# Rattus norvegicus Abcf2 (ATP binding cassette subfamily F member 2)

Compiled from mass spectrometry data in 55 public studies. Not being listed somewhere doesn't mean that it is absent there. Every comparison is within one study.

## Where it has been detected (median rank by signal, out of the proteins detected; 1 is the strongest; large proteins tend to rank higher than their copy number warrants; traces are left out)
- heart primordium [rank 560 of 7200 (1 study)]
- RCS cells [rank 390 of 3400 (1 study)]
- primitive heart tube [rank 820 of 7100 (1 study)]
- astrocytes [rank 780 of 3700 (1 study)]
- PC12 cells [rank 930 of 3700 (2 studies, 41 to 1800)]
- INS-1 cells [rank 1100 of 5000 (1 study)]
- NR8383 cells [rank 1400 of 6000 (1 study)]
- spermatids [rank 1200 of 4200 (1 study)]
- cultured neuronal cells [rank 1500 of 6300 (1 study)]
- spermatocytes [rank 1200 of 4300 (1 study)]
- kidney tubules [rank 1500 of 5900 (1 study)]
- INS-1E cells [rank 1600 of 6300 (2 studies)]
- bone marrow mesenchymal stromal cells [rank 1900 of 7300 (1 study)]
- spinal cord [rank 1900 of 6700 (2 studies, 550 to 3300)]
- R28 cells [rank 1600 of 4200 (1 study)]
- cerebellar white matter [rank 1700 of 4900 (1 study)]
- cerebellum molecular layer [rank 1800 of 5100 (1 study)]
- neurointermediate lobe of pituitary [rank 2200 of 7400 (2 studies, 1800 to 2600)]
- Sertoli cells [rank 1700 of 4400 (1 study)]
- glomerulus [rank 2100 of 6200 (1 study)]
- thymus [rank 1700 of 3800 (1 study)]
- prostate [rank 1700 of 3900 (1 study)]
- lung [rank 2400 of 7600 (2 studies, 1600 to 3100)]
- frontal cortex [rank 2100 of 5800 (2 studies, 1900 to 2300)]
- cortical neurons [rank 1900 of 4700 (1 study)]
- cardiomyocytes [rank 1900 of 4200 (2 studies, 1700 to 2000)]
- left ventricle [rank 2100 of 5400 (1 study)]
- testis [rank 2200 of 5600 (1 study)]
- submandibular gland [rank 2000 of 4700 (1 study)]
- trigeminal ganglion [rank 2100 of 4800 (1 study)]
- liver [rank 2000 of 4100 (5 studies, 1400 to 2600)]
- cardiac fibroblasts [rank 1700 of 2800 (1 study)]
- heart left ventricle [rank 1900 of 3600 (2 studies, 1400 to 2400)]
- heart [rank 2200 of 4500 (6 studies, 1300 to 2700)]
- right ventricle [rank 2400 of 5300 (1 study)]
- skeletal muscle [rank 2000 of 3400 (1 study)]
- left atrium [rank 2600 of 5600 (1 study)]
- right atrium [rank 2700 of 5700 (1 study)]
- kidney [rank 3100 of 7300 (3 studies, 3000 to 3500)]
- hippocampus [rank 2700 of 5200 (6 studies, 1400 to 3800)]
- medial amygdala [rank 2600 of 4500 (1 study)]
- cerebral cortex [rank 2700 of 3900 (1 study)]
- medial prefrontal cortex [rank 3000 of 4500 (1 study)]

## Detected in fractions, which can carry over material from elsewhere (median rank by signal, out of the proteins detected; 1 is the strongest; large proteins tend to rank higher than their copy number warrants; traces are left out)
- INS-1E cells, membranes [rank 820 of 9300 (1 study)]
- L6 myoblasts, membranes [rank 1500 of 6200 (1 study)]
- INS-1E cells, cytoplasm [rank 1900 of 6800 (1 study)]

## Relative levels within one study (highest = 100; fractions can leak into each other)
- fractions of INS-1E cells: membranes 100, whole 47, cytoplasm 32, nucleus 17

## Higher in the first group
- liver microsomal fraction of adult male Wistar rats | morphine (10 mg/kg daily, 10 days) vs saline control | 2.2x (n=3)

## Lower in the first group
- rat RCS chondrosarcoma cells | Torin1 vs untreated, wild type | 1.8x (n=4)
- rat RCS chondrosarcoma cells | Torin1 vs untreated, Fam134a knockout | 1.8x (n=4)
- rat RCS chondrosarcoma cells | Torin1 vs untreated, Fam134a/b/c triple knockout | 1.6x (n=4)
- rat RCS chondrosarcoma cells | Torin1 vs untreated, Tex264 knockout | 1.5x (n=4)

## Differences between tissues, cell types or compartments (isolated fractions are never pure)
- Rattus norvegicus INS-1E cells | cytoplasm vs total lysate | 1.8x lower (n=3)
- Rattus norvegicus INS-1E cells | membrane fraction vs total lysate | 1.7x higher (n=3)
- Rattus norvegicus INS-1E cells | nucleus vs total lysate | 2.9x lower (n=3)
- Rattus norvegicus | tubules vs glomeruli, after ex vivo perifusion | 2.1x higher (n=3)
- Rattus norvegicus | leg muscle vs kidney | 1.8x higher (n=4)
- Rattus norvegicus | testis vs kidney | 1.9x higher (n=4)

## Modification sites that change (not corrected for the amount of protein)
- S373 phosphorylation (A0A096MIV5): kidney of Wistar rats | cyclosporine A (3 days) vs saline vehicle | 3.1x higher (n=4)